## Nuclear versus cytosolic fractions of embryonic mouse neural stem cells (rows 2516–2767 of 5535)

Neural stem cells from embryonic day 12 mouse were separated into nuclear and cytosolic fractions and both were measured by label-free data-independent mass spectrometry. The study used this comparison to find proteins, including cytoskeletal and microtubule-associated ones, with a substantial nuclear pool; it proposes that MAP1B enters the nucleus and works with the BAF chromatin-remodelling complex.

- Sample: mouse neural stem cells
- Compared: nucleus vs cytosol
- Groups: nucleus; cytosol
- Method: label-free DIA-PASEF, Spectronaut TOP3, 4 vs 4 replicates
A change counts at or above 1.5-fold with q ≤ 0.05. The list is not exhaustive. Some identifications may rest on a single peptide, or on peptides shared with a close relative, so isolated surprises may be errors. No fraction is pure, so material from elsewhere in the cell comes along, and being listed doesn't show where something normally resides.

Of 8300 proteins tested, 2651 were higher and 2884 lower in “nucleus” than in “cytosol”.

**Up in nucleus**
B9 domain-containing protein 2 (B9d2): 3.4x, 4/4 agree, q=2e-05; Cyclic AMP-dependent transcription factor ATF-2 (Atf2): 3.4x, 4/4 agree, q=3e-05; Fatty acyl-CoA reductase 1 (Far1): 3.4x, 4/4 agree, q=1e-05; Mdm2-binding protein (Mtbp): 3.4x, 4/4 agree, q=8e-05; Coxsackievirus and adenovirus receptor homolog (Cxadr): 3.4x, 4/4 agree, q=3e-05; Centromere-associated protein E (Cenpe): 3.4x, 4/4 agree, q=3e-05; Tubby protein (Tub): 3.4x, 4/4 agree, q=0.01; Neuronal PAS domain-containing protein 3 (Npas3): 3.4x, 4/4 agree, q=9e-05; TBC1 domain family member 2B (Tbc1d2b): 3.4x, 4/4 agree, q=0.001; Torsin-2A (Tor2a): 3.4x, 4/4 agree, q=4e-05; WD repeat-containing protein 18 (Wdr18): 3.4x, 4/4 agree, q=3e-05; Zinc finger and BTB domain-containing protein 3 (Zbtb3): 3.4x, 4/4 agree, q=0.0003; Sodium/potassium-transporting ATPase subunit alpha-1 (Atp1a1): 3.4x, 4/4 agree, q=4e-05; RNA-binding region-containing protein 3 (Rnpc3): 3.4x, 4/4 agree, q=8e-05; PDZ and LIM domain protein 7 (Pdlim7): 3.4x, 4/4 agree, q=1e-05.
G-patch domain and KOW motifs-containing protein (Gpkow): 3.4x, 4/4 agree, q=4e-05; Thrombospondin-1 (Thbs1): 3.4x, 4/4 agree, q=5e-05; SAYSvFN domain-containing protein 1 (Saysd1): 3.4x, 4/4 agree, q=0.001; Heterogeneous nuclear ribonucleoprotein H2 (Hnrnph2): 3.4x, 4/4 agree, q=1e-05; Ataxin-7-like protein 3 (Atxn7l3): 3.4x, 4/4 agree, q=0.001; Polyhomeotic-like protein 3 (Phc3): 3.3x, 4/4 agree, q=0.0007; Stomatin (Stom): 3.3x, 4/4 agree, q=0.01; Transcription elongation factor, mitochondrial (Tefm): 3.3x, 4/4 agree, q=5e-05; ADP-ribosylation factor GTPase-activating protein 3 (Arfgap3): 3.3x, 4/4 agree, q=9e-05; Mediator of RNA polymerase II transcription subunit 6 (Med6): 3.3x, 4/4 agree, q=4e-06; Prolyl 4-hydroxylase subunit alpha-2 (P4ha2): 3.3x, 3/3 agree, q=0.004; Transmembrane protein 39B (Tmem39b): 3.3x, 4/4 agree, q=0.0009; Insulin-like growth factor-binding protein 7 (Igfbp7): 3.3x, 4/4 agree, q=0.004; Mitochondrial import receptor subunit TOM20 homolog (Tomm20): 3.3x, 4/4 agree, q=0.0009; Large neutral amino acids transporter small subunit 1 (Slc7a5): 3.3x, 4/4 agree, q=1e-05.
Inhibitor of growth protein 5 (Ing5): 3.3x, 4/4 agree, q=0.007; B-cell receptor-associated protein 29 (Bcap29): 3.3x, 4/4 agree, q=2e-05; Excitatory amino acid transporter 1 (Slc1a3): 3.3x, 4/4 agree, q=3e-05; Hyccin (Hycc1): 3.3x, 4/4 agree, q=2e-05; Protein FMC1 homolog (Fmc1): 3.3x, 4/4 agree, q=0.01; Peptidyl-prolyl cis-trans isomerase FKBP8 (Fkbp8): 3.3x, 4/4 agree, q=5e-05; CDP-diacylglycerol--inositol 3-phosphatidyltransferase (Cdipt): 3.3x, 4/4 agree, q=0.0001; General transcription factor IIH subunit 3 (Gtf2h3): 3.3x, 4/4 agree, q=4e-05; Transcription factor JunD (Jund): 3.3x, 4/4 agree, q=0.0001; Sin3 histone deacetylase corepressor complex component SDS3 (Suds3): 3.3x, 4/4 agree, q=4e-05; Small ubiquitin-related modifier 1 (Sumo1): 3.3x, 4/4 agree, q=9e-05; Protein FAM184B (Fam184b): 3.3x, 2/2 agree, q=0.0003; Partitioning defective 3 homolog B (Pard3b): 3.3x, 4/4 agree, q=0.0001; Breast cancer metastasis-suppressor 1-like protein (Brms1l): 3.3x, 4/4 agree, q=7e-05; Transcription factor 7-like 1 (Tcf7l1): 3.3x, 4/4 agree, q=0.0001.
Protein BEX4 (Bex4): 3.3x, 4/4 agree, q=6e-05; Flotillin-2 (Flot2): 3.3x, 4/4 agree, q=0.001; Transcriptional activator GLI3 (Gli3): 3.3x, 4/4 agree, q=1e-05; Peroxisomal membrane protein PEX14 (Pex14): 3.3x, 4/4 agree, q=3e-05; Prolyl 3-hydroxylase 2 (P3h2): 3.3x, 4/4 agree, q=0.0003; Optic atrophy 3 protein homolog (Opa3): 3.3x, 4/4 agree, q=0.0007; Saccharopine dehydrogenase-like oxidoreductase (Sccpdh): 3.3x, 4/4 agree, q=6e-06; Cartilage-associated protein (Crtap): 3.3x, 4/4 agree, q=0.0005; Stearoyl-CoA desaturase 2 (Scd2): 3.3x, 4/4 agree, q=0.003; Zinc finger protein 24 (Znf24): 3.3x, 4/4 agree, q=6e-05; Serine/threonine-protein kinase 10 (Stk10): 3.3x, 4/4 agree, q=0.0004; Mitochondrial import inner membrane translocase subunit Tim13 (Timm13): 3.3x, 4/4 agree, q=0.002; Nucleus accumbens-associated protein 2 (Nacc2): 3.3x, 4/4 agree, q=0.002; Teneurin-3 (Tenm3): 3.3x, 4/4 agree, q=2e-05; Mortality factor 4-like protein 1 (Morf4l1): 3.3x, 4/4 agree, q=1e-05.
Zinc finger protein 467 (Znf467): 3.2x, 4/4 agree, q=0.003; ER degradation-enhancing alpha-mannosidase-like protein 3 (Edem3): 3.2x, 4/4 agree, q=0.0009; Chromodomain-helicase-DNA-binding protein 8 (Chd8): 3.2x, 4/4 agree, q=5e-06; Origin recognition complex subunit 6 (Orc6): 3.2x, 4/4 agree, q=9e-06; ER membrane protein complex subunit 10 (Emc10): 3.2x, 4/4 agree, q=0.0004; Non-structural maintenance of chromosomes element 1 homolog (Nsmce1): 3.2x, 4/4 agree, q=2e-05; Transcription initiation factor TFIID subunit 12 (Taf12): 3.2x, 4/4 agree, q=2e-05; Protein lin-9 homolog (Lin9): 3.2x, 4/4 agree, q=9e-06; Uncharacterized protein KIAA1958 homolog (Q8C4P0): 3.2x, 4/4 agree, q=0.0009; Caskin-2 (Caskin2): 3.2x, 4/4 agree, q=0.0001; Protein mago nashi homolog (Magoh): 3.2x, 4/4 agree, q=0.001; Branched-chain alpha-ketoacid dehydrogenase kinase (Bckdk): 3.2x, 4/4 agree, q=0.0001; Homeobox protein SIX5 (Six5): 3.2x, 4/4 agree, q=7e-05; Cell adhesion molecule-related/down-regulated by oncogenes (Cdon): 3.2x, 4/4 agree, q=0.0001; CD166 antigen (Alcam): 3.2x, 4/4 agree, q=3e-05.
Serpin H1 (Serpinh1): 3.2x, 4/4 agree, q=1e-05; Phosphatidylserine lipase ABHD16A (Abhd16a): 3.2x, 4/4 agree, q=0.003; Bifunctional polynucleotide phosphatase/kinase (Pnkp): 3.2x, 4/4 agree, q=1e-05; Vesicle-associated membrane protein-associated protein B (Vapb): 3.2x, 4/4 agree, q=0.0002; Angiomotin-like protein 1 (Amotl1): 3.2x, 4/4 agree, q=0.0007; Splicing factor 3B subunit 3 (Sf3b3): 3.2x, 4/4 agree, q=2e-05; Centromere protein U (Cenpu): 3.2x, 4/4 agree, q=0.001; Lysophosphatidylserine lipase ABHD12 (Abhd12): 3.2x, 4/4 agree, q=0.001; ETS translocation variant 3 (Etv3): 3.2x, 4/4 agree, q=0.0007; Leucine-rich repeat- and IQ domain-containing protein 1 (Lrriq1): 3.2x, 4/4 agree, q=0.01; U3 small nucleolar RNA-associated protein 14 homolog A (Utp14a): 3.2x, 4/4 agree, q=0.0001; Semaphorin-4C (Sema4c): 3.2x, 4/4 agree, q=0.009; U1 small nuclear ribonucleoprotein A (Snrpa): 3.2x, 4/4 agree, q=8e-06; Mitochondrial ribosome-associated GTPase 1 (Mtg1): 3.2x, 4/4 agree, q=0.0002; Nectin-3 (Nectin3): 3.2x, 4/4 agree, q=8e-05.
M-phase phosphoprotein 8 (Mphosph8): 3.2x, 4/4 agree, q=8e-05; Splicing factor 3B subunit 4 (Sf3b4): 3.2x, 4/4 agree, q=6e-05; Putative lipid scramblase CLPTM1 (Clptm1): 3.2x, 4/4 agree, q=0.003; Adhesion G protein-coupled receptor B1 (Adgrb1): 3.2x, 4/4 agree, q=0.0008; Protein smoothened (Smo): 3.2x, 3/3 agree, q=0.002; Plasma membrane calcium-transporting ATPase 1 (Atp2b1): 3.2x, 4/4 agree, q=0.0001; Forkhead box protein J3 (Foxj3): 3.2x, 4/4 agree, q=1e-05; Splicing factor 3B subunit 6 (Sf3b6): 3.2x, 4/4 agree, q=7e-06; DNA-directed RNA polymerase I subunit RPA43 (Polr1f): 3.2x, 4/4 agree, q=0.0006; Myoferlin (Myof): 3.2x, 4/4 agree, q=0.002; Lysine-specific demethylase 6A (Kdm6a): 3.2x, 4/4 agree, q=2e-05; Prostacyclin synthase (Ptgis): 3.2x, 4/4 agree, q=0.0009; 28S rRNA (uridine-N(3))-methyltransferase (Spout1): 3.2x, 4/4 agree, q=6e-05; Integrator complex subunit 14 (Ints14): 3.2x, 4/4 agree, q=0.0002; Alpha-mannosidase 2x (Man2a2): 3.2x, 4/4 agree, q=0.0008.
Zinc finger protein 62 (Zfp62): 3.2x, 4/4 agree, q=0.0002; Long-chain fatty acid transport protein 2 (Slc27a2): 3.2x, 4/4 agree, q=0.01; HMG box-containing protein 1 (Hbp1): 3.2x, 3/3 agree, q=0.0003; SPARC (Sparc): 3.2x, 4/4 agree, q=2e-05; Mediator of RNA polymerase II transcription subunit 23 (Med23): 3.2x, 4/4 agree, q=9e-06; PAN2-PAN3 deadenylation complex catalytic subunit Pan2 (Pan2): 3.1x, 4/4 agree, q=0.0004; Ribosome biogenesis regulatory protein homolog (Rrs1): 3.1x, 4/4 agree, q=0.0005; Probable ATP-dependent RNA helicase DDX41 (Ddx41): 3.1x, 4/4 agree, q=5e-06; Tigger transposable element derived 5 (Tigd5): 3.1x, 3/3 agree, q=0.02; Cell surface hyaluronidase (Cemip2): 3.1x, 4/4 agree, q=3e-05; Protein crumbs homolog 2 (Crb2): 3.1x, 4/4 agree, q=3e-05; RNA binding protein fox-1 homolog 3 (Rbfox3): 3.1x, 4/4 agree, q=0.0003; Insulinoma-associated protein 1 (Insm1): 3.1x, 4/4 agree, q=6e-05; Serine-protein kinase ATM (Atm): 3.1x, 4/4 agree, q=9e-06; Serine/threonine-protein kinase VRK2 (Vrk2): 3.1x, 4/4 agree, q=0.0005.
Torsin-1B (Tor1b): 3.1x, 4/4 agree, q=0.002; ORM1-like protein 1 (Ormdl1): 3.1x, 4/4 agree, q=0.001; Tartrate-resistant acid phosphatase type 5 (Acp5): 3.1x, 4/4 agree, q=0.04; Heterogeneous nuclear ribonucleoprotein H (Hnrnph1): 3.1x, 4/4 agree, q=1e-05; Transcription factor A, mitochondrial (Tfam): 3.1x, 4/4 agree, q=0.0005; Protein PIMREG (Pimreg): 3.1x, 4/4 agree, q=3e-05.

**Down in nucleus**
Selenocysteine-specific elongation factor (Eefsec): 4.6x, 4/4 agree, q=3e-07; Protein RUFY3 (Rufy3): 4.6x, 4/4 agree, q=1e-05; Ectoderm-neural cortex protein 1 (Enc1): 4.6x, 3/3 agree, q=8e-05; Influenza virus NS1A-binding protein homolog (Ivns1abp): 4.6x, 4/4 agree, q=4e-05; Glucosamine-6-phosphate deaminase 1 (Gnpda1): 4.5x, 4/4 agree, q=0.0003; Protein transport protein Sec31A (Sec31a): 4.5x, 4/4 agree, q=3e-06; Large ribosomal subunit protein uL18 (Rpl5): 4.5x, 4/4 agree, q=6e-07; Large ribosomal subunit protein eL29 (Rpl29): 4.5x, 4/4 agree, q=5e-06; DCC-interacting protein 13-alpha (Appl1): 4.5x, 4/4 agree, q=0.002; Plastin-1 (Pls1): 4.5x, 3/3 agree, q=7e-05; Ubiquitin-like protein 4A (Ubl4a): 4.5x, 4/4 agree, q=1e-06; Stromal cell-derived factor 2-like protein 1 (Sdf2l1): 4.5x, 4/4 agree, q=0.0001; Histone chaperone ASF1B (Asf1b): 4.5x, 4/4 agree, q=8e-05; Isoamyl acetate-hydrolyzing esterase 1 homolog (Iah1): 4.5x, 4/4 agree, q=0.01; Coatomer subunit beta (Copb1): 4.5x, 4/4 agree, q=2e-06; Zinc finger Ran-binding domain-containing protein 2 (Zranb2): 4.5x, 4/4 agree, q=6e-06; Arf-GAP with coiled-coil, ANK repeat and PH domain-containing protein 2 (Acap2): 4.5x, 4/4 agree, q=0.0007; Large ribosomal subunit protein eL15 (Rpl15): 4.5x, 4/4 agree, q=1e-06; Myosin-10 (Myh10): 4.5x, 4/4 agree, q=4e-06; Ubiquitin-conjugating enzyme E2 H (Ube2h): 4.5x, 4/4 agree, q=2e-06; Large ribosomal subunit protein eL6 (Rpl6): 4.5x, 4/4 agree, q=2e-06; AP-1 complex subunit gamma-1 (Ap1g1): 4.5x, 4/4 agree, q=1e-06; Glucose-induced degradation protein 4 homolog (Gid4): 4.5x, 4/4 agree, q=1e-05; E3 ubiquitin-protein ligase UBR3 (Ubr3): 4.5x, 4/4 agree, q=2e-05; 4'-phosphopantetheine phosphatase (Pank4): 4.5x, 2/2 agree, q=0.0001; Guanidinoacetate N-methyltransferase (Gamt): 4.5x, 4/4 agree, q=0.0003; Coatomer subunit beta' (Copb2): 4.5x, 4/4 agree, q=6e-06; Growth factor receptor-bound protein 2 (Grb2): 4.5x, 4/4 agree, q=1e-06; Terminal uridylyltransferase 4 (Tut4): 4.5x, 4/4 agree, q=1e-06.
Chaperone Ric-8A (Ric8a): 4.5x, 4/4 agree, q=9e-06; BH3-interacting domain death agonist (Bid): 4.5x, 2/2 agree, q=0.0001; Kinesin heavy chain isoform 5A (Kif5a): 4.5x, 2/2 agree, q=0.01; Dedicator of cytokinesis protein 5 (Dock5): 4.5x, 4/4 agree, q=0.03; Telomere length regulation protein TEL2 homolog (Telo2): 4.5x, 4/4 agree, q=3e-06; Lysine--tRNA ligase (Kars1): 4.5x, 4/4 agree, q=1e-06; Eukaryotic translation initiation factor 3 subunit H (Eif3h): 4.5x, 4/4 agree, q=4e-06; Ubiquitin-like modifier-activating enzyme 5 (Uba5): 4.5x, 4/4 agree, q=0.02; Beta-adrenergic receptor kinase 1 (Grk2): 4.4x, 4/4 agree, q=9e-06; V-type proton ATPase subunit F (Atp6v1f): 4.4x, 4/4 agree, q=7e-06; Zinc finger protein 428 (Znf428): 4.4x, 4/4 agree, q=5e-05; Integrin-linked kinase-associated serine/threonine phosphatase 2C (Ilkap): 4.4x, 4/4 agree, q=1e-06; Leucine-rich repeat-containing protein 42 (Lrrc42): 4.4x, 3/3 agree, q=0.0005; tRNA (guanine(27)-N(2))-dimethyltransferase (Trmt1l): 4.4x, 4/4 agree, q=1e-06; Serine/threonine-protein kinase PAK 1 (Pak1): 4.4x, 4/4 agree, q=1e-06; Mannose-1-phosphate guanylyltransferase regulatory subunit alpha (Gmppa): 4.4x, 3/3 agree, q=7e-05; Uncharacterized protein C11orf98 homolog (Q9D937): 4.4x, 4/4 agree, q=1e-06; Carnosine N-methyltransferase (Carnmt1): 4.4x, 4/4 agree, q=1e-05; STE20/SPS1-related proline-alanine-rich protein kinase (Stk39): 4.4x, 4/4 agree, q=1e-06; Small ribosomal subunit protein eS8 (Rps8): 4.4x, 4/4 agree, q=2e-06; Tubulin-specific chaperone cofactor E-like protein (Tbcel): 4.4x, 4/4 agree, q=2e-05; Egl nine homolog 1 (Egln1): 4.4x, 4/4 agree, q=2e-06; BAG family molecular chaperone regulator 5 (Bag5): 4.4x, 4/4 agree, q=8e-07; STE20-like serine/threonine-protein kinase (Slk): 4.4x, 4/4 agree, q=2e-06; Ubiquitin-conjugating enzyme E2 variant 3 (Uevld): 4.4x, 4/4 agree, q=5e-05; N-alpha-acetyltransferase 15, NatA auxiliary subunit (Naa15): 4.4x, 4/4 agree, q=4e-06; SERPINE1 mRNA-binding protein 1 (Serbp1): 4.4x, 4/4 agree, q=3e-06; PH domain leucine-rich repeat-containing protein phosphatase 1 (Phlpp1): 4.4x, 4/4 agree, q=0.0002; COMM domain-containing protein 6 (Commd6): 4.4x, 3/3 agree, q=0.0003.
DNA replication complex GINS protein PSF1 (Gins1): 4.4x, 4/4 agree, q=2e-05; RUN and FYVE domain-containing protein 1 (Rufy1): 4.4x, 3/3 agree, q=2e-05; COMM domain-containing protein 9 (Commd9): 4.4x, 4/4 agree, q=2e-06; Large ribosomal subunit protein eL18 (Rpl18): 4.4x, 4/4 agree, q=3e-06; Protein LSM14 homolog A (Lsm14a): 4.4x, 4/4 agree, q=8e-07; IQ calmodulin-binding motif-containing protein 1 (Iqcb1): 4.4x, 4/4 agree, q=6e-06; Porphobilinogen deaminase (Hmbs): 4.4x, 4/4 agree, q=1e-06; tRNA (adenine(58)-N(1))-methyltransferase catalytic subunit TRMT61A (Trmt61a): 4.4x, 4/4 agree, q=0.0007; RCC1 and BTB domain-containing protein 2 (Rcbtb2): 4.4x, 4/4 agree, q=8e-07; Elongin-C (Eloc): 4.4x, 4/4 agree, q=3e-06; Protein strawberry notch homolog 2 (Sbno2): 4.4x, 4/4 agree, q=0.0004; SHC SH2 domain-binding protein 1 (Shcbp1): 4.4x, 4/4 agree, q=7e-06; COMM domain-containing protein 3 (Commd3): 4.4x, 4/4 agree, q=4e-05; RNA polymerase II subunit A C-terminal domain phosphatase SSU72 (Ssu72): 4.4x, 4/4 agree, q=0.0003; N(6)-adenine-specific methyltransferase METTL4 (Mettl4): 4.4x, 3/3 agree, q=6e-05; Dihydropyrimidinase-related protein 5 (Dpysl5): 4.4x, 4/4 agree, q=3e-06; U8 snoRNA-decapping enzyme (Nudt16): 4.3x, 3/3 agree, q=0.003; Ribosome maturation protein SBDS (Sbds): 4.3x, 4/4 agree, q=5e-07; Probable inactive tRNA-specific adenosine deaminase-like protein 3 (Adat3): 4.3x, 2/2 agree, q=0.005; Calmodulin-lysine N-methyltransferase (Camkmt): 4.3x, 4/4 agree, q=0.0003; H/ACA ribonucleoprotein complex non-core subunit NAF1 (Naf1): 4.3x, 4/4 agree, q=1e-05; Tubulin alpha-1C chain (Tuba1c): 4.3x, 4/4 agree, q=8e-05; Transforming acidic coiled-coil-containing protein 3 (Tacc3): 4.3x, 4/4 agree, q=3e-06; Kinesin light chain 4 (Klc4): 4.3x, 4/4 agree, q=4e-06; Large ribosomal subunit protein uL6 (Rpl9): 4.3x, 4/4 agree, q=3e-06; Annexin A7 (Anxa7): 4.3x, 4/4 agree, q=2e-05; Large ribosomal subunit protein uL1 (Rpl10a): 4.3x, 4/4 agree, q=4e-06; Ras-related protein Rab-28 (Rab28): 4.3x, 3/3 agree, q=0.002; FAS-associated factor 1 (Faf1): 4.3x, 4/4 agree, q=2e-06.
Survival motor neuron protein (Smn1): 4.3x, 4/4 agree, q=2e-05; DDB1- and CUL4-associated factor 8 (Dcaf8): 4.3x, 4/4 agree, q=2e-06; Valine--tRNA ligase (Vars1): 4.3x, 4/4 agree, q=9e-07; Serine/threonine-protein phosphatase 6 regulatory subunit 3 (Ppp6r3): 4.3x, 4/4 agree, q=2e-06; Phosphorylase b kinase regulatory subunit beta (Phkb): 4.3x, 4/4 agree, q=0.0001; CAP-Gly domain-containing linker protein 2 (Clip2): 4.3x, 4/4 agree, q=5e-07; Cyclin-dependent kinase 5 (Cdk5): 4.3x, 4/4 agree, q=5e-06; UBX domain-containing protein 7 (Ubxn7): 4.3x, 4/4 agree, q=7e-07; TRPM8 channel-associated factor 2 (Tcaf2): 4.3x, 4/4 agree, q=3e-05; Uridine-cytidine kinase 1 (Uck1): 4.3x, 4/4 agree, q=2e-05; Rho guanine nucleotide exchange factor 10 (Arhgef10): 4.2x, 3/3 agree, q=0.0003; E3 ubiquitin-protein ligase UBR5 (Ubr5): 4.2x, 4/4 agree, q=2e-05; Large ribosomal subunit protein eL36 (Rpl36): 4.2x, 4/4 agree, q=2e-06; Glucose-induced degradation protein 8 homolog (Gid8): 4.2x, 4/4 agree, q=6e-06; Protein phosphatase 3 catalytic subunit alpha (Ppp3ca): 4.2x, 4/4 agree, q=3e-06; E3 ubiquitin-protein ligase XIAP (Xiap): 4.2x, 3/3 agree, q=6e-05; Ubiquitin-like FUBI-ribosomal protein eS30 fusion protein (Fau): 4.2x, 4/4 agree, q=0.0001; Histone deacetylase 4 (Hdac4): 4.2x, 3/3 agree, q=0.002; Bifunctional arginine demethylase and lysyl-hydroxylase JMJD6 (Jmjd6): 4.2x, 4/4 agree, q=4e-06; Phosphatidate phosphatase LPIN2 (Lpin2): 4.2x, 4/4 agree, q=2e-05; Protein arginine N-methyltransferase 1 (Prmt1): 4.2x, 4/4 agree, q=2e-06; D-aminoacyl-tRNA deacylase 2 (Dtd2): 4.2x, 4/4 agree, q=1e-05; Ribosomal protein S6 kinase alpha-5 (Rps6ka5): 4.2x, 3/3 agree, q=0.0001; Lysophospholipase-like protein 1 (Lyplal1): 4.2x, 3/3 agree, q=7e-06; YTH domain-containing family protein 2 (Ythdf2): 4.2x, 4/4 agree, q=2e-05; CREB-regulated transcription coactivator 1 (Crtc1): 4.2x, 2/2 agree, q=0.0004; Eukaryotic translation initiation factor 3 subunit E (Eif3e): 4.2x, 4/4 agree, q=2e-06; Glycerol-3-phosphate dehydrogenase [NAD(+)], cytoplasmic (Gpd1): 4.2x, 3/3 agree, q=0.0004; Ubiquitin carboxyl-terminal hydrolase 28 (Usp28): 4.2x, 4/4 agree, q=5e-06.
WD repeat-containing protein 62 (Wdr62): 4.2x, 4/4 agree, q=7e-06; Glycolipid transfer protein (Gltp): 4.2x, 4/4 agree, q=5e-05; Alpha- and gamma-adaptin-binding protein p34 (Aagab): 4.2x, 4/4 agree, q=1e-05; Rab proteins geranylgeranyltransferase component A 1 (Chm): 4.2x, 3/3 agree, q=0.001; Filamin-B (Flnb): 4.2x, 4/4 agree, q=8e-07; LIM and cysteine-rich domains protein 1 (Lmcd1): 4.2x, 2/2 agree, q=0.0004; Dynamin-1-like protein (Dnm1l): 4.2x, 4/4 agree, q=3e-06; MOB kinase activator 3B (Mob3b): 4.2x, 2/2 agree, q=0.0001; GRB2-associated-binding protein 1 (Gab1): 4.2x, 4/4 agree, q=5e-06; L-xylulose reductase (Dcxr): 4.2x, 2/2 agree, q=0.0005.